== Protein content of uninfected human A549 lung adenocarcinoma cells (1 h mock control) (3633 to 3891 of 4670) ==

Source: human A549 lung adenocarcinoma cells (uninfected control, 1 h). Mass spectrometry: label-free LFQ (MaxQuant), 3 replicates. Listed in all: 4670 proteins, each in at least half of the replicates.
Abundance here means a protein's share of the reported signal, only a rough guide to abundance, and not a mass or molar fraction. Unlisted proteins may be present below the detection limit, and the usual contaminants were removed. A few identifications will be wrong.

3633. AKAP1 | 7.3 ppm
3634. ISCU | 7.2 ppm
3635. CENPB | 7.2 ppm
3636. EXOC1 | 7.2 ppm
3637. NDUFA7 | 7.2 ppm
3638. UCKL1 | 7.2 ppm
3639. ARPIN | 7.2 ppm
3640. CHURC1 | 7.2 ppm
3641. DDX49 | 7.2 ppm
3642. ATG16L1 | 7.2 ppm
3643. APOOL | 7.2 ppm
3644. SCRN3 | 7.2 ppm
3645. MNAT1 | 7.2 ppm
3646. TMEM30A | 7.2 ppm
3647. PI4KA | 7.2 ppm
3648. MOSPD2 | 7.1 ppm
3649. PRPF38A | 7.1 ppm
3650. HSD17B7 | 7.1 ppm
3651. MRPL33 | 7.1 ppm
3652. PM20D2 | 7.1 ppm
3653. PURB | 7.1 ppm
3654. ASCC1 | 7.1 ppm
3655. TRIM26 | 7.1 ppm
3656. HMGA2 | 7.1 ppm
3657. RDH13 | 7.1 ppm
3658. ZC3HC1 | 7.1 ppm
3659. SSU72 | 7 ppm
3660. VPS37A | 7 ppm
3661. MCRS1 | 7 ppm
3662. FGF2 | 7 ppm
3663. HMGCL | 7 ppm
3664. UGT1A7 | 7 ppm
3665. ASRGL1 | 7 ppm
3666. UHRF2 | 7 ppm
3667. ZFYVE16 | 7 ppm
3668. TNPO2 | 7 ppm
3669. TGFB1I1 | 7 ppm
3670. SCAF1 | 7 ppm
3671. CDC42SE2 | 7 ppm
3672. BCAR1 | 7 ppm
3673. RARS2 | 7 ppm
3674. ITPK1 | 6.9 ppm
3675. MFGE8 | 6.9 ppm
3676. FNTB | 6.9 ppm
3677. PLPP1 | 6.9 ppm
3678. ARMCX3 | 6.9 ppm
3679. SCPEP1 | 6.9 ppm
3680. RIMOC1 | 6.9 ppm
3681. TAMM41 | 6.9 ppm
3682. NSMCE1 | 6.9 ppm
3683. ARK2N | 6.8 ppm
3684. PIP4K2A | 6.8 ppm
3685. WDR45B | 6.8 ppm
3686. RSF1 | 6.8 ppm
3687. CRYZL1 | 6.8 ppm
3688. ZC3H11A | 6.8 ppm
3689. TMEM41A | 6.8 ppm
3690. PPOX | 6.8 ppm
3691. TBC1D10B | 6.8 ppm
3692. ENDOG | 6.8 ppm
3693. TLE1/TLE4 | 6.8 ppm
3694. ZNF622 | 6.8 ppm
3695. TP53I11 | 6.8 ppm
3696. LRRC8D | 6.8 ppm
3697. PLK1 | 6.8 ppm
3698. DCAF8 | 6.7 ppm
3699. RGS10 | 6.7 ppm
3700. TRIOBP | 6.7 ppm
3701. CNOT11 | 6.7 ppm
3702. DRAP1 | 6.7 ppm
3703. POP5 | 6.7 ppm
3704. CWC22 | 6.7 ppm
3705. RAB3D | 6.7 ppm
3706. RFTN1 | 6.7 ppm
3707. OTUD4 | 6.6 ppm
3708. TRMT61B | 6.6 ppm
3709. RAB8B | 6.6 ppm, found in 2 of 3
3710. ABHD16A | 6.6 ppm
3711. HMGXB4 | 6.6 ppm
3712. ZNG1A/ZNG1B/ZNG1E/… | 6.6 ppm
3713. PHF3 | 6.6 ppm
3714. ZYG11B | 6.6 ppm
3715. DDI2 | 6.6 ppm
3716. TRIM21 | 6.6 ppm
3717. MDC1 | 6.6 ppm
3718. MTMR12 | 6.6 ppm
3719. FBXO7 | 6.6 ppm
3720. DHTKD1 | 6.6 ppm
3721. MT-CO1 | 6.6 ppm
3722. UPF3B | 6.5 ppm
3723. CCDC51 | 6.5 ppm
3724. RBM24/RBM38 | 6.5 ppm
3725. EPN2 | 6.5 ppm
3726. RPRD1A | 6.5 ppm
3727. GDAP1 | 6.5 ppm
3728. MRTFB | 6.5 ppm
3729. CCDC168 | 6.5 ppm, found in 2 of 3
3730. RNF14 | 6.5 ppm
3731. HEATR6 | 6.5 ppm
3732. MRPS21 | 6.5 ppm
3733. AVL9 | 6.5 ppm
3734. COX11 | 6.5 ppm
3735. DUSP23 | 6.5 ppm
3736. PTDSS2 | 6.5 ppm
3737. LCMT1 | 6.4 ppm
3738. VPS50 | 6.4 ppm
3739. STARD3NL | 6.4 ppm
3740. APIP | 6.4 ppm
3741. MFSD10 | 6.4 ppm
3742. PREPL | 6.4 ppm
3743. ATP2C1 | 6.4 ppm
3744. MAP4K5 | 6.4 ppm
3745. PAXX | 6.4 ppm
3746. METTL14 | 6.4 ppm
3747. TNFRSF10A | 6.4 ppm
3748. ACY1 | 6.4 ppm
3749. RABGGTB | 6.4 ppm
3750. KIAA1217 | 6.4 ppm
3751. TACC3 | 6.4 ppm
3752. TTYH3 | 6.4 ppm
3753. MED23 | 6.4 ppm
3754. NIPA1 | 6.4 ppm
3755. SAMD4B | 6.4 ppm
3756. MRPL54 | 6.4 ppm
3757. ANKRD17 | 6.4 ppm
3758. CBFB | 6.3 ppm
3759. FMNL2 | 6.3 ppm
3760. TDP2 | 6.3 ppm
3761. KIF22 | 6.3 ppm
3762. ZFP91 | 6.3 ppm
3763. CMTR1 | 6.3 ppm
3764. RPS19BP1 | 6.3 ppm
3765. ZMYM3 | 6.3 ppm
3766. FCF1 | 6.3 ppm
3767. ATPAF2 | 6.3 ppm
3768. QRSL1 | 6.3 ppm
3769. DAB2 | 6.3 ppm
3770. COPS7A | 6.3 ppm
3771. EXD2 | 6.3 ppm
3772. NDUFA2 | 6.2 ppm
3773. SLC22A3 | 6.2 ppm
3774. PLCB4 | 6.2 ppm
3775. AURKA | 6.2 ppm, found in 2 of 3
3776. FLVCR1 | 6.2 ppm
3777. ANO10 | 6.2 ppm
3778. SLC25A17 | 6.2 ppm
3779. IKBKG | 6.2 ppm
3780. DPYSL5 | 6.2 ppm
3781. MTMR1 | 6.2 ppm
3782. SRGAP2/SRGAP2B | 6.2 ppm
3783. CGGBP1 | 6.2 ppm
3784. COG3 | 6.2 ppm
3785. SH3BGRL3 | 6.2 ppm
3786. MAP7D1 | 6.2 ppm
3787. SPRYD7 | 6.2 ppm
3788. UBXN7 | 6.2 ppm
3789. PALS1 | 6.1 ppm
3790. CHID1 | 6.1 ppm
3791. RABAC1 | 6.1 ppm
3792. PINX1 | 6.1 ppm
3793. SIRT3 | 6.1 ppm
3794. AFAP1L2 | 6.1 ppm
3795. MAP4K4 | 6.1 ppm
3796. SLC25A32 | 6.1 ppm
3797. NCOA7 | 6.1 ppm
3798. CORO7 | 6.1 ppm
3799. ARMC6 | 6 ppm
3800. LRRFIP2 | 6 ppm
3801. SPAG5 | 6 ppm
3802. TLCD1 | 6 ppm
3803. SLC35E1 | 6 ppm
3804. CHCHD2/CHCHD2P9 | 6 ppm
3805. RNF214 | 6 ppm
3806. SLC26A2 | 6 ppm
3807. CARS2 | 6 ppm
3808. GNAQ | 6 ppm
3809. PHC2 | 6 ppm
3810. NR2C2AP | 6 ppm
3811. SPATA20 | 6 ppm
3812. ZNF787 | 6 ppm
3813. KDM2A | 6 ppm
3814. POLR1D | 5.9 ppm
3815. FARP1 | 5.9 ppm
3816. SNX4 | 5.9 ppm
3817. LENG8 | 5.9 ppm
3818. AKAP17A | 5.9 ppm
3819. LARS2 | 5.9 ppm
3820. HECTD4 | 5.9 ppm
3821. RBMS2 | 5.9 ppm
3822. TRAPPC12 | 5.9 ppm
3823. YTHDF1 | 5.9 ppm
3824. MED15 | 5.9 ppm
3825. SUGP1 | 5.9 ppm
3826. MMGT1 | 5.9 ppm
3827. RCCD1 | 5.9 ppm
3828. CCDC97 | 5.9 ppm
3829. ACADS | 5.8 ppm
3830. UBR7 | 5.8 ppm
3831. GSTZ1 | 5.8 ppm
3832. UPF2 | 5.8 ppm
3833. RHBDD2 | 5.8 ppm
3834. ANKRD52 | 5.8 ppm, found in 2 of 3
3835. OXSM | 5.8 ppm
3836. FNDC3A | 5.8 ppm
3837. GOLM1 | 5.8 ppm
3838. CHMP7 | 5.8 ppm
3839. THNSL1 | 5.8 ppm
3840. IMPA2 | 5.8 ppm
3841. SURF2 | 5.7 ppm
3842. CLIP2 | 5.7 ppm
3843. GRB7 | 5.7 ppm
3844. PANK4 | 5.7 ppm
3845. TAPBP | 5.7 ppm
3846. TFB1M | 5.7 ppm
3847. NBEA | 5.7 ppm
3848. THYN1 | 5.7 ppm
3849. CC2D1B | 5.7 ppm
3850. AFDN | 5.7 ppm
3851. PSMB9 | 5.7 ppm
3852. RBMS1/RBMS3 | 5.7 ppm
3853. PPM1H | 5.7 ppm
3854. NHLRC3 | 5.7 ppm
3855. ZNF384 | 5.7 ppm, found in 2 of 3
3856. KIF13A | 5.7 ppm
3857. DCTN6 | 5.6 ppm
3858. PLPP6 | 5.6 ppm
3859. PPM1F | 5.6 ppm
3860. ELP6 | 5.6 ppm
3861. LLGL1 | 5.6 ppm, found in 2 of 3
3862. SP3 | 5.6 ppm
3863. ZNF428 | 5.6 ppm
3864. VPS41 | 5.6 ppm
3865. CDKN2AIP | 5.6 ppm
3866. RASSF2 | 5.6 ppm
3867. ANAPC10 | 5.6 ppm
3868. YIPF6 | 5.6 ppm
3869. COA6 | 5.6 ppm
3870. RAB5B | 5.6 ppm
3871. SYNJ2 | 5.6 ppm
3872. RBM33 | 5.5 ppm
3873. FIBP | 5.5 ppm
3874. CRIM1 | 5.5 ppm
3875. HSF1 | 5.5 ppm
3876. MRPL51 | 5.5 ppm
3877. CHCHD6 | 5.5 ppm
3878. TMEM263 | 5.5 ppm, found in 2 of 3
3879. CCZ1/CCZ1B | 5.5 ppm
3880. HDDC2 | 5.5 ppm
3881. ATP6V1G1/ATP6V1G2 | 5.5 ppm
3882. PRC1 | 5.5 ppm
3883. AKAP10 | 5.4 ppm
3884. EXOC6B | 5.4 ppm
3885. ANTXR1 | 5.4 ppm
3886. NDFIP1 | 5.4 ppm
3887. DHRS7B | 5.4 ppm
3888. ATG5 | 5.4 ppm
3889. ASMTL | 5.4 ppm
3890. RIPK1 | 5.4 ppm
3891. RNASEH2A | 5.4 ppm